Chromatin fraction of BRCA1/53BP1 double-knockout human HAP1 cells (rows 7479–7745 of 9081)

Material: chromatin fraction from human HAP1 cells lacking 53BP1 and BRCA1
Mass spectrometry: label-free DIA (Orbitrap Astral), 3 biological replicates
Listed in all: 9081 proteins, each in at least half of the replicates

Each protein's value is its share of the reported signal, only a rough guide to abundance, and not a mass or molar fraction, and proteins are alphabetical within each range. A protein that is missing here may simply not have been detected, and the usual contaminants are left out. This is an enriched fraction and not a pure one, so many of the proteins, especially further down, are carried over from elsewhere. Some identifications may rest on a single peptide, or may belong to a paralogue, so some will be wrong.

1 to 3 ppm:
Symbol	Accession	Protein	Annotated in
ABRAXAS1	Q6UWZ7	BRCA1-A complex subunit Abraxas 1	nucleus
ADIPOR1	Q96A54	Adiponectin receptor protein 1	cell membrane
ANKRD16	Q6P6B7	Ankyrin repeat domain-containing protein 16	cytoplasm and nucleus
ARFRP1	Q13795	ADP-ribosylation factor-related protein 1	Golgi
ARHGAP45	Q92619	Rho GTPase-activating protein 45	cytoplasm and cell projection
ARL13B	Q3SXY8	ADP-ribosylation factor-like protein 13B	cell projection and cilium membrane
ASPHD1	Q5U4P2	Aspartate beta-hydroxylase domain-containing protein 1	membrane
ATAD2B	Q9ULI0	ATPase family AAA domain-containing protein 2B	nucleus
ATF3	P18847	Cyclic AMP-dependent transcription factor ATF-3	nucleus
ATP7B	P35670	Copper-transporting ATPase 2	Golgi and late endosome
B4GALT6	Q9UBX8	Beta-1,4-galactosyltransferase 6	Golgi
BARD1	Q99728	BRCA1-associated RING domain protein 1	nucleus
BBLN	Q9BUW7	Bublin coiled-coil protein	cell junction and cytoplasm
BDP1	A6H8Y1	Transcription factor TFIIIB component B'' homolog	nucleus
BLTP2	Q14667	Bridge-like lipid transfer protein family member 2	cell membrane and endoplasmic reticulum
BMAL1	O00327	Basic helix-loop-helix ARNT-like protein 1	nucleus and cytoplasm
BMPR1A	P36894	Bone morphogenetic protein receptor type-1A	cell membrane and cell surface
BST1	Q10588	ADP-ribosyl cyclase/cyclic ADP-ribose hydrolase 2	cell membrane
C1QL4	Q86Z23	Complement C1q-like protein 4	secreted
CARD8	Q9Y2G2	Caspase recruitment domain-containing protein 8	cytoplasm and nucleus
CCDC82	Q8N4S0	Coiled-coil domain-containing protein 82	
CCNQ	Q8N1B3	Cyclin-Q	
CDK19	Q9BWU1	Cyclin-dependent kinase 19	cytoplasm and perinuclear region
CDKN2C	P42773	Cyclin-dependent kinase 4 inhibitor C	
CEP128	Q6ZU80	Centrosomal protein of 128 kDa	cytoplasm and cytoskeleton
CHL1	O00533	Neural cell adhesion molecule L1-like protein	cell membrane and secreted
CHN1	P15882	N-chimaerin	
CHST10	O43529	Carbohydrate sulfotransferase 10	Golgi
CHTF8	P0CG13	Chromosome transmission fidelity protein 8 homolog	nucleus
CIAO3	Q9H6Q4	Cytosolic iron-sulfur assembly component 3	
CLUAP1	Q96AJ1	Clusterin-associated protein 1	cell projection and cilium
CNOT8	Q9UFF9	CCR4-NOT transcription complex subunit 8	cytoplasm and nucleus
CNTNAP3	Q9BZ76	Contactin-associated protein-like 3	cell membrane and secreted
CNTROB	Q8N137	Centrobin	cytoplasm and cytoskeleton
CRYGD	P07320	Gamma-crystallin D	
CSGALNACT2	Q8N6G5	Chondroitin sulfate N-acetylgalactosaminyltransferase 2	Golgi
CTDSP1	Q9GZU7	Carboxy-terminal domain RNA polymerase II polypeptide A small phosphatase 1	nucleus
CYLD	Q9NQC7	Ubiquitin carboxyl-terminal hydrolase CYLD	cytoplasm and perinuclear region
DENND4A	Q7Z401	C-myc promoter-binding protein	nucleus
DEPDC1	Q5TB30	DEP domain-containing protein 1A	nucleus
DLGAP4	Q9Y2H0	Disks large-associated protein 4	membrane
DMTN	Q08495	Dematin	cytoplasm and cytosol
DNAJA4	Q8WW22	DnaJ homolog subfamily A member 4	membrane
DOK1	Q99704	Docking protein 1	cytoplasm and nucleus
DPH7	Q9BTV6	Diphthine methyltransferase	
DRAM2	Q6UX65	DNA damage-regulated autophagy modulator protein 2	lysosome and photoreceptor inner segment
DTWD2	Q8NBA8	tRNA-uridine aminocarboxypropyltransferase 2	cytoplasm and nucleus
DYNC2LI1	Q8TCX1	Cytoplasmic dynein 2 light intermediate chain 1	Golgi and cytoplasm
ECHDC3	Q96DC8	Enoyl-CoA hydratase domain-containing protein 3, mitochondrial	mitochondrion
EEF1AKMT2	Q5JPI9	EEF1A lysine methyltransferase 2	cytoplasm and nucleus
EHD2	Q9NZN4	EH domain-containing protein 2	cell membrane and membrane
EIF2AK1	Q9BQI3	Eukaryotic translation initiation factor 2-alpha kinase 1	
ELP5	Q8TE02	Elongator complex protein 5	nucleus and cytoplasm
ENTPD5	O75356	Nucleoside diphosphate phosphatase ENTPD5	endoplasmic reticulum and secreted
ERVK-25/ERVK-6/ERVK-8	P61570	Endogenous retrovirus group K member 25 Env polyprotein	virion and cell membrane
EZH1	Q92800	Histone-lysine N-methyltransferase EZH1	nucleus
FADS3	Q9Y5Q0	Fatty acid desaturase 3	endoplasmic reticulum
FAM124A	Q86V42	Protein FAM124A	
FAM193A	P78312	Protein FAM193A	
FAM219A	Q8IW50	Protein FAM219A	
FAM98C	Q17RN3	Protein FAM98C	
FBXO45	P0C2W1	F-box/SPRY domain-containing protein 1	secreted and postsynaptic cell membrane
FBXW2	Q9UKT8	F-box/WD repeat-containing protein 2	
FCHSD2	O94868	F-BAR and double SH3 domains protein 2	cytoplasm and cell junction
FCSK	Q8N0W3	L-fucose kinase	
FEZ2	Q9UHY8	Fasciculation and elongation protein zeta-2	
FHIP1B	Q8N612	FHF complex subunit HOOK-interacting protein 1B	
FHIP2A	Q5W0V3	FHF complex subunit HOOK interacting protein 2A	
FHIP2B	Q86V87	FHF complex subunit HOOK-interacting protein 2B	
FOXJ2	Q9P0K8	Forkhead box protein J2	nucleus
FOXO3B/ZNF286B	A0A2Z4LIS9	Forkhead box protein O3B	cytoplasm and cytosol
GABRB3	P28472	Gamma-aminobutyric acid receptor subunit beta-3	postsynaptic cell membrane and cell membrane
GALNT16	Q8N428	Polypeptide N-acetylgalactosaminyltransferase 16	Golgi
GCH1	P30793	GTP cyclohydrolase 1	cytoplasm and nucleus
GGA3	Q9NZ52	ADP-ribosylation factor-binding protein GGA3	Golgi and endosome membrane
GGPS1	O95749	Geranylgeranyl pyrophosphate synthase	cytoplasm and perinuclear region
GLTP	Q9NZD2	Glycolipid transfer protein	cytoplasm
GNA12	Q03113	Guanine nucleotide-binding protein subunit alpha-12	cell membrane and lateral cell membrane
GPC1	P35052	Glypican-1	cell membrane and endosome
GPC6	Q9Y625	Glypican-6	cell membrane and secreted
GSTM4/GSTM2/GSTM1	Q03013	Glutathione S-transferase Mu 4	cytoplasm
GTF3C6	Q969F1	General transcription factor 3C polypeptide 6	nucleus
H2BC15	Q99877	Histone H2B type 1-N	nucleus and chromosome
HAPLN3	Q96S86	Hyaluronan and proteoglycan link protein 3	secreted and extracellular space
HDAC5	Q9UQL6	Histone deacetylase 5	nucleus and cytoplasm
HDAC7	Q8WUI4	Histone deacetylase 7	nucleus and cytoplasm
HECA	Q9UBI9	Headcase protein homolog	
HERPUD1	Q15011	Homocysteine-responsive endoplasmic reticulum-resident ubiquitin-like domain member 1 protein	endoplasmic reticulum
HERPUD2	Q9BSE4	Homocysteine-responsive endoplasmic reticulum-resident ubiquitin-like domain member 2 protein	membrane
HGSNAT	Q68CP4	Heparan-alpha-glucosaminide N-acetyltransferase	lysosome
HIC2	Q96JB3	Hypermethylated in cancer 2 protein	nucleus
HLCS	P50747	Biotin--protein ligase	cytoplasm and mitochondrion
HYLS1	Q96M11	Centriolar and ciliogenesis-associated protein HYLS1	cytoplasm and cell projection
ICOSLG	O75144	ICOS ligand	cell membrane
IFIH1	Q9BYX4	Interferon-induced helicase C domain-containing protein 1	cytoplasm and nucleus
IFT57	Q9NWB7	Intraflagellar transport protein 57 homolog	cell projection and cilium
IGFBP5	P24593	Insulin-like growth factor-binding protein 5	secreted and cytoplasm
IGFBPL1	Q8WX77	Insulin-like growth factor-binding protein-like 1	secreted
IPO13	O94829	Importin-13	cytoplasm and nucleus
ITGB8	P26012	Integrin beta-8	cell membrane
KANSL2	Q9H9L4	KAT8 regulatory NSL complex subunit 2	nucleus and mitochondrion
KBTBD2	Q8IY47	Kelch repeat and BTB domain-containing protein 2	
KDM6B	O15054	Lysine-specific demethylase 6B	nucleus
KITLG	P21583	Kit ligand	cell membrane and cytoplasm
KLHDC2	Q9Y2U9	Kelch domain-containing protein 2	nucleus
KLHL12	Q53G59	Kelch-like protein 12	cytoplasmic vesicle and copii-coated vesicle
LANCL3	Q6ZV70	LanC-like protein 3	
LARGE1	O95461	Xylosyl- and glucuronyltransferase LARGE1	Golgi
LATS1	O95835	Serine/threonine-protein kinase LATS1	cytoplasm and cytoskeleton
LBH	Q53QV2	Protein LBH	nucleus and cytoplasm
LHFPL2	Q6ZUX7	LHFPL tetraspan subfamily member 2 protein	membrane
LHPP	Q9H008	Phospholysine phosphohistidine inorganic pyrophosphate phosphatase	cytoplasm and nucleus
LHX2/LHX9	P50458	LIM/homeobox protein Lhx2	nucleus
LIMK2	P53671	LIM domain kinase 2	cytoplasm and cytoskeleton
LMO3/LMO1	Q8TAP4	LIM domain only protein 3	
LNX2	Q8N448	Ligand of Numb protein X 2	
LRRC14	Q15048	Leucine-rich repeat-containing protein 14	cytoplasm
LRRC20	Q8TCA0	Leucine-rich repeat-containing protein 20	
LYSMD1/LYSMD2	Q96S90	LysM and putative peptidoglycan-binding domain-containing protein 1	
LZTS2	Q9BRK4	Leucine zipper putative tumor suppressor 2	cytoplasm and cytoskeleton
MAF1	Q9H063	Repressor of RNA polymerase III transcription MAF1 homolog	nucleus and cytoplasm
MAMLD1	Q13495	Mastermind-like domain-containing protein 1	nucleus
MAN1C1	Q9NR34	Mannosyl-oligosaccharide 1,2-alpha-mannosidase IC	Golgi
MANSC1	Q9H8J5	MANSC domain-containing protein 1	membrane
MAP3K15	Q6ZN16	Mitogen-activated protein kinase kinase kinase 15	
MAP3K4	Q9Y6R4	Mitogen-activated protein kinase kinase kinase 4	cytoplasm and perinuclear region
MAPK7	Q13164	Mitogen-activated protein kinase 7	cytoplasm and nucleus
MAPK8	P45983	Mitogen-activated protein kinase 8	cytoplasm and nucleus
MAPKAP1	Q9BPZ7	Target of rapamycin complex 2 subunit MAPKAP1	cell membrane and endoplasmic reticulum
MAPKAPK5	Q8IW41	MAP kinase-activated protein kinase 5	cytoplasm and nucleus
MBP	P02686	Myelin basic protein	myelin membrane and nucleus
MBTPS1	Q14703	Membrane-bound transcription factor site-1 protease	endoplasmic reticulum and Golgi
MCC	P23508	Colorectal mutant cancer protein	cell membrane and cell projection
MCM8	Q9UJA3	DNA helicase MCM8	nucleus and chromosome
MCPH1	Q8NEM0	Microcephalin	cytoplasm and cytoskeleton
MFSD14A	Q96MC6	Hippocampus abundant transcript 1 protein	membrane
MICAL2	O94851	[F-actin]-monooxygenase MICAL2	nucleus and cytoplasm
MPPE1	Q53F39	Metallophosphoesterase 1	endoplasmic reticulum
MRTFA	Q969V6	Myocardin-related transcription factor A	cytoplasm and nucleus
MSANTD7	A0A1W2PQ72	Myb/SANT-like DNA-binding domain-containing protein 7	
MTCL3	Q5TF21	Microtubule cross-linking factor 3	membrane
MTRFR	Q9H3J6	Mitochondrial translation release factor in rescue	mitochondrion
MTUS1	Q9ULD2	Microtubule-associated tumor suppressor 1	mitochondrion and Golgi
MUCL1	Q96DR8	Mucin-like protein 1	secreted and membrane
MUS81	Q96NY9	Structure-specific endonuclease subunit MUS81	nucleus and nucleolus
MYNN	Q9NPC7	Myoneurin	nucleus
NAB1	Q13506	NGFI-A-binding protein 1	nucleus
NAB2/NAB1	Q15742	NGFI-A-binding protein 2	nucleus
NAT1	P18440	Arylamine N-acetyltransferase 1	cytoplasm
NCOA4	Q13772	Nuclear receptor coactivator 4	cytoplasmic vesicle and autophagosome
NDFIP2	Q9NV92	NEDD4 family-interacting protein 2	endosome membrane and Golgi
NEIL2	Q969S2	Endonuclease 8-like 2	nucleus
NFIX	Q14938	Nuclear factor 1 X-type	nucleus
NIN	Q8N4C6	Ninein	cytoplasm and cytoskeleton
NIPA2	Q8N8Q9	Magnesium transporter NIPA2	cell membrane and early endosome
NPHP3	Q7Z494	Nephrocystin-3	cell projection and cilium
NRCAM	Q92823	Neuronal cell adhesion molecule	cell membrane and cell projection
OLIG3	Q7RTU3	Oligodendrocyte transcription factor 3	nucleus
ORAI1	Q96D31	Calcium release-activated calcium channel protein 1	cell membrane and basolateral cell membrane
PAK3	O75914	Serine/threonine-protein kinase PAK 3	cytoplasm
PFDN1	O60925	Prefoldin subunit 1	
PFN3	P60673	Profilin-3	cytoplasm and cytoskeleton
PGAP1	Q75T13	GPI inositol-deacylase	endoplasmic reticulum
PHETA1	Q8N4B1	Sesquipedalian-1	early endosome and recycling endosome
PHLPP2	Q6ZVD8	PH domain leucine-rich repeat-containing protein phosphatase 2	cytoplasm and membrane
PIK3R1/PIK3R3	P27986	Phosphatidylinositol 3-kinase regulatory subunit alpha	
PIPOX	Q9P0Z9	Peroxisomal sarcosine oxidase	peroxisome
PKP1	Q13835	Plakophilin-1	cell junction and desmosome
PLXNB1	O43157	Plexin-B1	cell membrane and secreted
PMM1	Q92871	Phosphomannomutase 1	cytoplasm
POF1B	Q8WVV4	Protein POF1B	cell junction and tight junction
POM121C	A8CG34	Nuclear envelope pore membrane protein POM 121C	nucleus and nuclear pore complex
PPL	O60437	Periplakin	cell junction and desmosome
PPP1R35	Q8TAP8	Protein phosphatase 1 regulatory subunit 35	cytoplasm and cytoskeleton
PPP2R3B	Q9Y5P8	Serine/threonine-protein phosphatase 2A regulatory subunit B'' subunit beta	nucleus
PPP3R1	P63098	Calcineurin subunit B type 1	cytoplasm and cytosol
PRADC1	Q9BSG0	Protease-associated domain-containing protein 1	secreted
PRSS12	P56730	Neurotrypsin	secreted
PYGO1	Q9Y3Y4	Pygopus homolog 1	nucleus
PYGO2	Q9BRQ0	Pygopus homolog 2	nucleus
R3HCC1L	Q7Z5L2	Coiled-coil domain-containing protein R3HCC1L	
RAB3IP	Q96QF0	Rab-3A-interacting protein	cytoplasm and nucleus
RAD17	O75943	Cell cycle checkpoint protein RAD17	nucleus and chromosome
RALGAPA2	Q2PPJ7	Ral GTPase-activating protein subunit alpha-2	cytoplasm
RASSF3	Q86WH2	Ras association domain-containing protein 3	cytoplasm and cytoskeleton
RBCK1	Q9BYM8	RanBP-type and C3HC4-type zinc finger-containing protein 1	
RBM23	Q86U06	Probable RNA-binding protein 23	nucleus
RET	P07949	Proto-oncogene tyrosine-protein kinase receptor Ret	cell membrane and endosome membrane
RFLNA	Q6ZTI6	Refilin-A	cytoplasm and cytoskeleton
RFX5	P48382	DNA-binding protein RFX5	nucleus
RHOQ	P17081	Rho-related GTP-binding protein RhoQ	cytoplasm and cell membrane
RIC1	Q4ADV7	Guanine nucleotide exchange factor subunit RIC1	cytoplasm and cytosol
RIC8B	Q9NVN3	Chaperone Ric-8B	cytoplasm and cell cortex
RILPL2	Q969X0	RILP-like protein 2	cytoplasm and cytosol
RIOK3	O14730	Serine/threonine-protein kinase RIO3	cytoplasm
RITA1	Q96K30	RBPJ-interacting and tubulin-associated protein 1	cytoplasm and nucleus
RNF10	Q8N5U6	E3 ubiquitin-protein ligase RNF10	cytoplasm and nucleus
RNF146	Q9NTX7	E3 ubiquitin-protein ligase RNF146	cytoplasm and cytosol
RNF31	Q96EP0	E3 ubiquitin-protein ligase RNF31	cytoplasm
RPS6KA4/RPS6KA5	O75676	Ribosomal protein S6 kinase alpha-4	nucleus
RXYLT1	Q9Y2B1	Ribitol-5-phosphate xylosyltransferase 1	Golgi
SAMD4A	Q9UPU9	Protein Smaug homolog 1	cytoplasm and cell projection
SCNM1	Q9BWG6	Sodium channel modifier 1	nucleus and nucleoplasm
SDCCAG8	Q86SQ7	Serologically defined colon cancer antigen 8	cytoplasm and cytoskeleton
SDHAF1	A6NFY7	Succinate dehydrogenase assembly factor 1, mitochondrial	mitochondrion
SELENOM	Q8WWX9	Selenoprotein M	cytoplasm and perinuclear region
SENP5	Q96HI0	Sentrin-specific protease 5	nucleus and nucleolus
SERAC1	Q96JX3	Protein SERAC1	mitochondrion and endoplasmic reticulum
SERGEF	Q9UGK8	Secretion-regulating guanine nucleotide exchange factor	cytoplasm and nucleus
SLC16A6	O15403	Monocarboxylate transporter 7	basolateral cell membrane
SLC25A26	Q70HW3	Mitochondrial S-adenosylmethionine carrier protein	mitochondrion
SLC25A51/SLC25A52	Q9H1U9	Mitochondrial nicotinamide adenine dinucleotide transporter SLC25A51	mitochondrion
SLC43A3	Q8NBI5	Equilibrative nucleobase transporter 1	basolateral cell membrane
SLC67A1	Q96BI1	Solute carrier family 67 member A1	apical cell membrane
SLITRK5	O94991	SLIT and NTRK-like protein 5	membrane
SMCR8	Q8TEV9	Guanine nucleotide exchange protein SMCR8	cytoplasm and nucleus
SMO	Q99835	Protein smoothened	cell membrane and cell projection
SMURF2	Q9HAU4	E3 ubiquitin-protein ligase SMURF2	nucleus and cytoplasm
SNAPC5	O75971	snRNA-activating protein complex subunit 5	nucleus
SNX21	Q969T3	Sorting nexin-21	cytoplasmic vesicle membrane and early endosome membrane
SPHK2	Q9NRA0	Sphingosine kinase 2	cytoplasm and nucleus
SPPL2B	Q8TCT7	Signal peptide peptidase-like 2B	cell membrane and Golgi
ST3GAL2	Q16842	CMP-N-acetylneuraminate-beta-galactosamide-alpha-2,3-sialyltransferase 2	Golgi and secreted
STC2	O76061	Stanniocalcin-2	secreted
STK11	Q15831	Serine/threonine-protein kinase STK11	nucleus and cytoplasm
STRIP2	Q9ULQ0	Striatin-interacting protein 2	cytoplasm
SYT10	Q6XYQ8	Synaptotagmin-10	cytoplasmic vesicle and secretory vesicle membrane
TASP1	Q9H6P5	Threonine aspartase 1	
TBC1D7	Q9P0N9	TBC1 domain family member 7	lysosome and cytoplasmic vesicle
TBC1D8B	Q0IIM8	TBC1 domain family member 8B	cytoplasm and cytosol
TCF4	P15884	Transcription factor 4	nucleus
TECPR2	O15040	Tectonin beta-propeller repeat-containing protein 2	
TFPT	P0C1Z6	TCF3 fusion partner	nucleus
TLCD1	Q96CP7	TLC domain-containing protein 1	cell membrane
TMCC1	O94876	Transmembrane and coiled-coil domains protein 1	endoplasmic reticulum
TMEM38A	Q9H6F2	Trimeric intracellular cation channel type A	sarcoplasmic reticulum membrane and nucleus
TMEM39B	Q9GZU3	Transmembrane protein 39B	endoplasmic reticulum
TNFAIP2	Q03169	Tumor necrosis factor alpha-induced protein 2	
TOR2A	Q5JU69	Torsin-2A	endoplasmic reticulum
TRAF3IP2	O43734	E3 ubiquitin ligase TRAF3IP2	
TRIM3	O75382	Tripartite motif-containing protein 3	cytoplasm and early endosome
TRMT2A	Q8IZ69	tRNA (uracil-5-)-methyltransferase homolog A	cytoplasm and cytosol
TSC22D2	O75157	TSC22 domain family protein 2	
TTC39C	Q8N584	Tetratricopeptide repeat protein 39C	
TUB	P50607	Tubby protein homolog	cytoplasm and nucleus
TXNDC16	Q9P2K2	Thioredoxin domain-containing protein 16	secreted and endoplasmic reticulum
UBL3	O95164	Ubiquitin-like protein 3	cell membrane
USP38	Q8NB14	Ubiquitin carboxyl-terminal hydrolase 38	cytoplasm and nucleus
UXT	Q9UBK9	Protein UXT	cytoplasm and nucleus
WDR55	Q9H6Y2	WD repeat-containing protein 55	nucleus and nucleolus
WWC3	Q9ULE0	Protein WWC3	cytoplasm and cytosol
YY1AP1	Q9H869	YY1-associated protein 1	cytoplasm and nucleus
ZBED4	O75132	Zinc finger BED domain-containing protein 4	nucleus and cytoplasm
ZBTB2	Q8N680	Zinc finger and BTB domain-containing protein 2	nucleus
ZBTB4	Q9P1Z0	Zinc finger and BTB domain-containing protein 4	nucleus and chromosome
ZCCHC2	Q9C0B9	Zinc finger CCHC domain-containing protein 2	
ZCCHC7	Q8N3Z6	Zinc finger CCHC domain-containing protein 7	nucleus and nucleolus
ZDHHC14/ZDHHC18	Q8IZN3	Palmitoyltransferase ZDHHC14	endoplasmic reticulum and Golgi
ZDHHC6	Q9H6R6	Palmitoyltransferase ZDHHC6	endoplasmic reticulum
ZKSCAN8	Q15776	Zinc finger protein with KRAB and SCAN domains 8	nucleus
ZMAT5	Q9UDW3	Zinc finger matrin-type protein 5	nucleus
ZNF507	Q8TCN5	Zinc finger protein 507	nucleus
ZNF629	Q9UEG4	Zinc finger protein 629	nucleus
ZNF639	Q9UID6	Zinc finger protein 639	nucleus
ZNF711	Q9Y462	Zinc finger protein 711	nucleus
ZNF773/ZNF664/ZNF224/…	Q6PK81	Zinc finger protein 773	nucleus
ZNF845	Q96IR2	Zinc finger protein 845	nucleus